# Canis lupus NMRAL1 NmrA like redox sensor 1

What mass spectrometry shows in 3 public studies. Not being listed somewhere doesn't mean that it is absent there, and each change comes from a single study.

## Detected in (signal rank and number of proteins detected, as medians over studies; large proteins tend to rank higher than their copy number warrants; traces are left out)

- MDCK cells (Canis lupus familiaris with Influenza A virus) [rank 380 of 1300 (1 study)]
- SI-6 cells (Canis lupus familiaris with Influenza A virus) [rank 380 of 1300 (1 study)]
- mammary tumor [rank 1100 of 2000 (1 study)]
- endothelial colony-forming cells [rank 3400 of 7200 (1 study)]